**Trafficking protein particle complex subunit 13 (TRAPPC13) in Homo sapiens [A5PLN9]**

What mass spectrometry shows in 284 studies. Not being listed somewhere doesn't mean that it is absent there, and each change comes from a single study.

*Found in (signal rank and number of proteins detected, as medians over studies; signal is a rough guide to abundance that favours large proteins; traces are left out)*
• peripheral blood leukemia cells — #880 of 5800 (1 study)
• NCI-H2030 cells — #1900 of 7900 (1 study)
• LPS141 cells — #2100 of 8200 (1 study)
• SK-MEL-147 cells — #2200 of 8000 (1 study)
• SK-MEL-2 cells — #2200 of 8000 (1 study)
• IMR-90 cells — #2200 of 7500 (1 study)
• fibroblasts (Homo sapiens with Human betaherpesvirus 5) — #2100 of 6900 (1 study)
• umbilical vein endothelial cells — #2100 of 6500 (1 study)
• BLM cells — #2300 of 7700 (1 study)
• germinal vesicle oocytes — #2100 of 6000 (1 study)
• NCI-H1975 cells — #2400 of 7900 (1 study)
• fibroblasts — #2400 of 7000 (2 studies, 2200 to 2500)
• A431 cells — #2500 of 7900 (1 study)
• fibroblasts (Homo sapiens with Murine respirovirus) — #2500 of 7300 (1 study)
• kidney tubules — #2100 of 5000 (1 study)
• 2-cell embryo — #2300 of 6100 (1 study)
• sperm — #2600 of 6800 (2 studies, 2000 to 3200)
• melanoma — #2900 of 7400 (2 studies, 880 to 4800)
• MRC-5 cells — #2600 of 5900 (1 study)
• Mast97 cells — #3200 of 8700 (1 study)
• Merkel cell carcinoma xenograft tumor (Homo sapiens with Mus musculus) — #3600 of 11000 (1 study)
• KM12L4a cells — #2600 of 5600 (1 study)
• MRC-5 cells (Homo sapiens with Simian adenovirus Y25 with Severe acute respiratory syndrome coronavirus 2) — #2700 of 5900 (1 study)
• T47D cells — #2800 of 6200 (2 studies, 2500 to 3200)
• KM12SM cells — #2900 of 6700 (1 study)
• SEM cells — #3200 of 8100 (1 study)
• SK-BR-3 cells — #2700 of 5600 (1 study)
• prefrontal cortex — #3300 of 8500 (1 study)
• soleus muscle — #2800 of 5800 (1 study)
• MAST109 cells — #3400 of 8700 (1 study)
• synovial membrane — #3000 of 7000 (1 study)
• blood — #2100 of 3400 (1 study)
• SUM159PT cells — #2800 of 5600 (1 study)
• mammary xenograft tumor (Homo sapiens with Mus musculus) — #3400 of 8100 (1 study)
• neutrophils — #2700 of 5000 (1 study)
• bone marrow plasma cells — #3000 of 5900 (1 study)
• pheochromocytoma cells — #2300 of 3600 (1 study)
• induced neurons — #3400 of 7600 (3 studies, 2100 to 5500)
• KM12C cells — #3200 of 6800 (1 study)
• iPSC-derived cardiomyocytes — #3600 of 8600 (2 studies, 1800 to 5500)
• cultured breast cell line — #3300 of 6900 (1 study)
• glioblastoma cells — #3300 of 7200 (3 studies, 2500 to 4400)
• blood neutrophils — #2800 of 5000 (1 study)
• mesangial cells — #3300 of 6800 (1 study)
• KCNR cells — #3700 of 8700 (1 study)
• Ishikawa cells — #3300 of 6800 (1 study)
• NCI-H660 cells — #3900 of 9500 (1 study)
• MDA-MB-231-LM2 cells — #3000 of 5600 (1 study)
• lentoid bodies — #3800 of 8700 (1 study)
• HFFF-TERT fibroblasts (Homo sapiens with Vaccinia virus) — #3400 of 7200 (1 study)
• HaCaT cells (Homo sapiens with Human alphaherpesvirus 1) — #3100 of 5800 (1 study)
• embryoid bodies — #3500 of 7200 (1 study)
• U937 cells — #3300 of 6400 (3 studies, 2900 to 4100)
• HFFF-TERT fibroblasts — #3500 of 7000 (1 study)
• jejunal mucosa — #3300 of 6400 (1 study)
• D283 Med cells — #4100 of 9600 (1 study)
• peripheral blood mononuclear cells — #3400 of 6500 (2 studies, 3000 to 3800)
• monocyte-derived macrophages — #3200 of 5700 (4 studies, 2100 to 3800)
• COR-L24 cells — #3900 of 8500 (1 study)
• jejunal enterocytes — #3300 of 6200 (1 study)
• BT-474 cells — #3300 of 6100 (3 studies, 2600 to 5500)
• trophectoderm-like cells — #3900 of 8600 (1 study)
• lymphoma cell lines — #4000 of 9100 (1 study)
• medulloblastoma tumor — #3800 of 8300 (1 study)
• MCF10A cells — #3600 of 7200 (3 studies, 3000 to 4600)
• HFFF-TERT fibroblasts (Homo sapiens with Human betaherpesvirus 5) — #3700 of 7800 (1 study)
• MCF-7 cells — #3700 of 7400 (7 studies, 2400 to 4700)
• organotypic epidermis — #3500 of 6700 (1 study)
• H460 cells — #3400 of 6500 (1 study)
• thoracic aorta — #3500 of 6800 (1 study)
• articular chondrocytes — #3700 of 7200 (1 study)
• OPM-2 cells — #3900 of 8100 (1 study)
• MDA-MB-468 cells — #3900 of 8200 (2 studies, 3000 to 4800)
• BT-549 cells — #3700 of 7200 (2 studies, 3200 to 4200)
• HLE-B3 cells — #3000 of 4600 (1 study)
• iPSC-derived dopaminergic neurons — #4100 of 8800 (1 study)
• iPSC-derived macrophages — #3700 of 7200 (2 studies, 3500 to 3900)
• iPSC-derived retinal pigment epithelium — #3800 of 7600 (1 study)
• U1 cells (Homo sapiens with Human immunodeficiency virus 1) — #3500 of 6400 (1 study)
• MDA-MB-231 cells — #3800 of 7300 (8 studies, middle half 3100 to 4500)
• MV4-11 cells — #3600 of 6700 (2 studies, 3300 to 3900)
• LS180 cells — #4600 of 11000 (1 study)
• breast tumor — #3700 of 6700 (1 study)
• TEX cells — #3700 of 6800 (1 study)
• LP-1 cells — #4000 of 8100 (1 study)
• jejunal enteroids — #3700 of 6700 (1 study)
• NALM-6 cells — #4100 of 8100 (1 study)
• MOLT-4 cells — #3200 of 5000 (1 study)
• Ramos cells — #3700 of 6600 (1 study)
• HMy2.C1R cells — #4000 of 7700 (1 study)
• Ewing sarcoma cells — #3900 of 7300 (1 study)
• temporal cortex — #3300 of 5300 (1 study)
• RC-K8 cells — #4000 of 7800 (1 study)
• kidney — #3100 of 4500 (1 study)
• HaCaT cells — #4000 of 7700 (2 studies, 3200 to 4900)
• SCaBER cells — #3400 of 5400 (1 study)
• cardiac endothelial cells — #4200 of 8400 (1 study)
• H9 embryonic stem cells — #3100 of 4600 (1 study)
• hippocampus — #3200 of 4800 (1 study)
• microglia — #4000 of 7200 (1 study)
• A673 cells — #3700 of 6300 (1 study)
• SNU-C5 cells (Homo sapiens with Escherichia coli) — #4500 of 9100 (1 study)
• THP-1 cells — #3700 of 6200 (6 studies, 2200 to 4300)
• liver spheroids — #3600 of 5900 (1 study)
• skin tumor — #3800 of 6500 (1 study)
• HT-29 cells — #4500 of 9100 (3 studies, 4100 to 5700)
• Jurkat cells — #4100 of 7500 (8 studies, middle half 3400 to 4300)
• lung — #4700 of 9800 (2 studies, 3700 to 5700)
• ovarian clear cell carcinoma cells — #3700 of 6100 (1 study)
• K562 cells — #4000 of 7000 (12 studies, middle half 3700 to 4500)
• aortic endothelial cells — #4400 of 8600 (1 study)
• CD8+ CAR-T cells — #3800 of 6400 (1 study)
• A549 cells — #4200 of 7700 (8 studies, middle half 3900 to 5000)
• liver endothelial cells — #4400 of 8400 (1 study)
• SH-SY5Y cells — #4500 of 8700 (7 studies, 3500 to 5000)
• MM.1S cells — #4000 of 6900 (4 studies, 3200 to 4400)
• SK-MEL-28 cells — #5000 of 11000 (1 study)
• A549 cells (Homo sapiens with Simian adenovirus Y25 with Severe acute respiratory syndrome coronavirus 2) — #3800 of 6400 (1 study)
• LNCaP cells — #4200 of 7600 (2 studies, 3800 to 4600)
• esophagus — #3700 of 6000 (1 study)
• 1321N1 cells — #5000 of 11000 (1 study)
• OVCAR-8 cells — #3900 of 6600 (1 study)
• CD4+ CAR-T cells — #3500 of 5100 (1 study)
• ARPE-19 cells — #3900 of 6600 (2 studies, 3300 to 4600)
• SNU-C5 cells — #4300 of 8000 (1 study)
• SK-N-BE(2) cells — #4200 of 7600 (1 study)
• pleura — #3600 of 5500 (1 study)
• dermal fibroblasts — #3900 of 6400 (3 studies, 1200 to 4900)
• HFFF-TERT fibroblasts (Homo sapiens with human cytomegalovirus) — #3700 of 5800 (1 study)
• interventricular septum — #3600 of 5400 (1 study)
• HAP1 cells — #4200 of 7400 (6 studies, 4100 to 5300)
• intestinal organoid monolayers (Homo sapiens with microbial community) — #3900 of 6300 (1 study)
• A2780 cells — #4300 of 7600 (2 studies, 3800 to 4700)
• Huh7 cells — #5100 of 11000 (1 study)
• OCI-AML3 cells — #3500 of 5200 (2 studies, 3000 to 4100)
• TT cells — #4400 of 8100 (1 study)
• medulloblastoma — #4300 of 7700 (2 studies, 3800 to 4900)
• DLD-1 cells — #4700 of 8900 (3 studies, 4400 to 5300)
• HEK293T cells (Homo sapiens with Severe acute respiratory syndrome coronavirus 2) — #3600 of 5200 (1 study)
• prostate cancer cells — #4900 of 9600 (1 study)
• synovial fibroblasts — #3800 of 6000 (1 study)
• iPSC-derived neurons — #4500 of 8100 (3 studies, 4200 to 4800)
• cerebral cortex — #3900 of 6200 (2 studies, 3800 to 4100)
• head and neck squamous cell carcinoma tumor — #4800 of 9200 (1 study)
• Mono-Mac-6 cells — #3900 of 6000 (1 study)
• brain endothelial cells — #4600 of 8500 (1 study)
• cancer cell lines — #4300 of 7300 (1 study)
• CD34+ hematopoietic stem/progenitor cells — #4200 of 7000 (1 study)
• blood outgrowth endothelial cells — #4600 of 8300 (1 study)
• HFFF2 cells — #4100 of 6700 (1 study)
• HEK293 cells — #4300 of 7200 (16 studies, middle half 3200 to 4700)
• THP-1 macrophages — #3700 of 5500 (3 studies, 1700 to 4500)
• foreskin fibroblasts — #4300 of 7200 (1 study)
• NCI-H929 cells — #4700 of 8500 (1 study)
• Calu-3 cells (Homo sapiens with Severe acute respiratory syndrome coronavirus 2) — #4400 of 7500 (2 studies, 4100 to 4600)
• LS174T cells — #3900 of 6000 (1 study)
• cultured adipocytes — #3900 of 6000 (1 study)
• SKM-1 cells — #3900 of 6000 (1 study)
• MCF7 and T47D cells — #4400 of 7400 (1 study)
• THP-1 macrophages (Homo sapiens with Vaccinia virus) — #4300 of 7200 (1 study)
• colon goblet cells — #4200 of 6800 (1 study)
• kidney endothelial cells — #4700 of 8500 (1 study)
• lung endothelial cells — #4700 of 8500 (1 study)
• A549 cells (Homo sapiens with Influenza A virus) — #4800 of 8800 (2 studies, 4400 to 5200)
• LM2 cells — #4300 of 7100 (1 study)
• HCCLM3 cells — #3900 of 5800 (1 study)
• MM6 cells — #4000 of 5900 (1 study)
• K029A cells — #4100 of 6300 (1 study)
• HEK293T cells — #4600 of 7800 (11 studies, middle half 4200 to 4800)
• colon organoids — #4500 of 7400 (1 study)
• JJN-3 cells — #4800 of 8400 (1 study)
• GAMG cells — #4200 of 6600 (1 study)
• HT-1080 cells — #4800 of 8500 (2 studies, 3900 to 5700)
• U2OS cells — #4700 of 8000 (4 studies, 3300 to 5800)
• SW480 cells — #4400 of 6900 (1 study)
• fibroblasts (Homo sapiens with human cytomegalovirus) — #4300 of 6600 (1 study)
• metastatic pancreatic ductal adenocarcinoma tumor — #4400 of 7000 (1 study)
• mesenchymal stem cells — #4400 of 6900 (2 studies, 3900 to 4900)
• induced pluripotent stem cells — #4700 of 7900 (10 studies, middle half 4200 to 5100)
• HUVEC — #5000 of 8900 (2 studies, 4800 to 5200)
• OCI-AML2 cells — #4100 of 6100 (1 study)
• T-REx-293 cells — #5000 of 8900 (1 study)
• HMC3 cells — #4800 of 8200 (1 study)
• kidney tubular epithelial cells — #5100 of 9200 (1 study)
• pericytes — #4300 of 6500 (1 study)
• iPSC-derived astrocytes — #4400 of 6900 (2 studies, 4300 to 4600)
• SKOV3-IP1 cells — #4300 of 6300 (1 study)
• iPSC-derived endothelial cells — #4400 of 6700 (1 study)
• TIG-3 cells — #4400 of 6700 (1 study)
• leukemic stem/progenitor cells — #4800 of 7800 (1 study)
• prostate cancer organoids — #4500 of 7100 (1 study)
• Flp-In 293 cells — #4700 of 7700 (1 study)
• MOLM-13 cells — #4700 of 7600 (2 studies, 4000 to 5500)
• embryonic stem cells — #5100 of 9000 (3 studies, 4300 to 5300)
• placenta barrier model — #4500 of 7000 (1 study)
• KG-1 cells — #4200 of 6000 (1 study)
• HEK293 Flp-In cells — #5000 of 8400 (1 study)
• kidney tubulointerstitium — #4500 of 6800 (1 study)
• pancreatic neuroendocrine neoplasm — #4600 of 7000 (1 study)
• GP2d cells — #4500 of 6700 (1 study)
• mobilized peripheral blood CD34+ cells — #5000 of 8300 (1 study)
• SW1463 cells — #5100 of 8600 (1 study)
• pericytes (Homo sapiens with Human immunodeficiency virus 1 with Severe acute respiratory syndrome coronavirus 2) — #4400 of 6500 (1 study)
• BT-20 cells — #5000 of 8100 (1 study)
• GSC456 glioblastoma stem cells — #4600 of 7000 (1 study)
• WM239A cells — #4700 of 7200 (1 study)
• colorectal tumor — #5500 of 10000 (1 study)
• A-498 cells — #4800 of 7400 (1 study)
• HepG2 cells — #5000 of 8100 (4 studies, 4700 to 5900)
• transplanted colon organoids — #4500 of 6700 (1 study)
• endothelial colony forming cells — #5100 of 8300 (1 study)
• pericytes (Homo sapiens with Severe acute respiratory syndrome coronavirus 2) — #4500 of 6500 (1 study)
• A375 cells — #5000 of 8100 (3 studies, 4500 to 5300)
• AML cells — #4500 of 6600 (1 study)
• MEG-01 cells — #4800 of 7400 (1 study)
• PANC-1 cells — #5100 of 8200 (2 studies, 4900 to 5300)
• DAOY cells — #4700 of 7000 (1 study)
• MFM223 and MDA-MB-231 cells — #4700 of 6900 (1 study)
• cardiac organoids — #4600 of 6600 (1 study)
• cholangiocytes — #4900 of 7500 (1 study)
• QBI-293 cells — #4700 of 7000 (1 study)
• iPSC-derived neural cells — #5200 of 8300 (1 study)
• OV81.2 cells — #4800 of 7200 (1 study)
• HCT116 cells — #5100 of 7800 (5 studies, 4100 to 5300)
• RKO cells — #4900 of 7300 (1 study)
• MIA PaCa-2 cells — #5100 of 7700 (2 studies, 4500 to 5700)
• 1BR3-hTERT cells — #5000 of 7400 (1 study)
• SaOS-2 cells — #4800 of 7000 (1 study)
• PC-3 cells — #5500 of 9000 (1 study)
• OCI-Ly1 cells — #5200 of 7900 (1 study)
• ovarian tumor — #5500 of 8900 (1 study)
• cultured cancer cells — #5300 of 8300 (1 study)
• T-ALL cells — #5100 of 7500 (1 study)
• SW620 cells — #5100 of 7300 (2 studies, 4700 to 5500)
• BE(2)-C cells — #5200 of 7400 (1 study)
• PSN1 cells — #5800 of 8900 (1 study)

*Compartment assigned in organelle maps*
• cytosol, including cytoskeleton — HCC827 cells, U251 cells
• cytosol — NCI-H2009 cells, NCI-H727 cells

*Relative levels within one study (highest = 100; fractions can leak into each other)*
• COR-L24 cells 100, TT cells 62, KYSE-270 cells 11, SU.86.86 cells 6

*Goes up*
• 22Rv1 prostate cancer cells vs benign RWPE-1 cells, both in MEM — human 22Rv1 prostate cancer cells vs human RWPE-1 benign prostate epithelial cells — 1.5x (n=3)
• DZNep vs vehicle, SARS-CoV infected — human A549-ACE2 cells — quantified only in SARS-CoV DZNep (n=4)
• doxycycline-induced EWSR1-FLI1 knockdown vs untreated — human EW-22 Ewing sarcoma cells with doxycycline-inducible EWSR1-FLI1 shRNA — 2.3x (n=3)
• day 7 of neuronal induction vs undifferentiated iPSCs — human iPSC-derived cells carrying doxycycline-inducible NGN2, cultured feeder-free — 1.6x (n=3)
• day 14 of neuronal induction vs undifferentiated iPSCs — human iPSC-derived cells carrying doxycycline-inducible NGN2, cultured feeder-free — 1.6x (n=3)
• radioresistant vs parental (radiosensitive) — human MDA-MB-231 triple-negative breast cancer cells — 1.5x (n=3)
• doxycycline-induced EWSR1-FLI1 knockdown vs untreated — human MHH-ES-1 Ewing sarcoma cells with doxycycline-inducible EWSR1-FLI1 shRNA — 2.7x (n=3)
• day 8 vs day 0 of neuronal induction, 3D culture — human ReNcell neural stem cells differentiated into neurons — 1.4x (n=2)
• day 18 vs day 0 of neuronal induction, 3D culture — human ReNcell neural stem cells differentiated into neurons — 1.5x (n=2)
• MVA infection (12 h) vs mock-infected (12 h) — PMA-differentiated human THP-1 macrophages — 1.3x (n=2)
• MVA infection with cytosine arabinoside (12 h) vs mock-infected (12 h) — PMA-differentiated human THP-1 macrophages — 1.3x (n=2)

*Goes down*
• NS1 G184R vs NS1 G184 virus (dsRNA-binding mutant, F103/M106 background) — human A549 cells — quantified only in dsRBD mutant FM G184 (n=6)
• EBV infection (4 days) vs uninfected — primary B cells isolated from human peripheral blood and cultured — 1.3x (n=3)
• EBV infection (7 days) vs uninfected — primary B cells isolated from human peripheral blood and cultured — 1.3x (n=3)
• EBV infection (14 days) vs uninfected — primary B cells isolated from human peripheral blood and cultured — 1.3x (n=3)
• STIL vs FOXJ1-negative epithelium — laser-microdissected epithelial cells from human fallopian tube lesions and high-grade serous carcinoma — 3x (n=8)
• indisulam (24 h) vs DMSO — human HCT116 cells — 1.7x (n=6)
• day 60 vs day 5 of maturation, wild type — human iPSC-derived cardiomyocytes — 4.3x (n=3)
• day 7 of differentiation vs day 0 iPSCs — human Ff-I01 iPSCs differentiated into hepatocyte-like cells in 2D culture — 1.6x (n=3)
• day 9 of differentiation vs day 0 iPSCs — human Ff-I01 iPSCs differentiated into hepatocyte-like cells in 2D culture — 1.4x (n=3)
• tamoxifen-resistant (TAMR) vs parental, both serum-starved and unstimulated — human MCF7 breast cancer cells — quantified only in parental 0 min (n=3)
• 5 uM brequinar (24 h) vs DMSO — human PaTu-8988T pancreatic cancer cells — 1.4x (n=3)
• MPP8 knockout vs non-targeting control — human SK-N-BE2 neuroblastoma cells expressing Cas9 — quantified only in NTC control (n=3)
• 500 nM decitabine vs untreated — human SKOV3-IP1 ovarian cancer cells — 2.2x (n=3)
• TBXT-inhibiting DARPin D4 vs control DARPin E3_5, both with non-targeting sgRNA — human UM-Chor1 chordoma cells expressing Cas9 — 2.9x (n=3)

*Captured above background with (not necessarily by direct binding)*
• RIPK2-miniTurbo pull-down vs GFP-miniTurbo, both DMSO — streptavidin pull-downs of miniTurbo proximity labelling in human Flp-In T-REx 293 cells — 14x (n=3)
• UltraID-MALT1 wild type vs UltraID-P2A-MALT1 control — streptavidin pull-downs of biotin-labelled proteins from MALT1-knockout Jurkat cells reconstituted with UltraID constructs — quantified only in UltraID-MALT1 wt (n=3)

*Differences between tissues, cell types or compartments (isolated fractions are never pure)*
• nucleus vs cytosol, resting cells — Homo sapiens CD4+ T cells — 3.7x lower (n=3)
• membrane/organelle fraction vs cytosol, resting cells — Homo sapiens CD4+ T cells — 2.4x lower (n=3)
• nucleus vs cytosol — human neural stem cells — 2.2x lower (n=4)
• RKO cells vs iPSCs — Homo sapiens — 2x lower (n=3)